yuaI, Uncharacterized N-acetyltransferase YuaI, Bacillus subtilis

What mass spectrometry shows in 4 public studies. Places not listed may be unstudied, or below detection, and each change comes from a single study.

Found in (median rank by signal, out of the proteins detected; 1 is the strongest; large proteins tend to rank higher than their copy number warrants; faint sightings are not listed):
- spores and germinating cells  rank 970 of 1500 (1 study)
- pellicle biofilm  rank 1600 of 2500 (1 study)

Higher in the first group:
- 75 g/L surfactin (10 min) vs untreated, in Bacillus subtilis strain 168 (KM0) cells grown in mineral salt medium: 3.4x (n=3)
- 3% ethanol (60 min) vs untreated, in Bacillus subtilis PY79 wild-type cells: quantified only in WT ethanol (n=3)
- 3% ethanol (60 min) vs untreated, in stressosome deletion strain, in Bacillus subtilis PY79 cells with clean deletion of rsbRA-rsbS and all other stressosome components: quantified only in Deletion ethanol (n=3)
- 3% ethanol (60 min) vs untreated, in rsbRA/rsbS stop-codon strain, in Bacillus subtilis PY79 cells with stop codons in rsbRA and rsbS and deletion of other stressosome components: quantified only in Stop ethanol (n=3)
- 20 h vs 8 h of biofilm growth, in pellicle biofilm of Bacillus subtilis NCIB 3610: 2.9x (n=3)
- 32 h vs 8 h of biofilm growth, in pellicle biofilm of Bacillus subtilis NCIB 3610: 3.7x (n=3)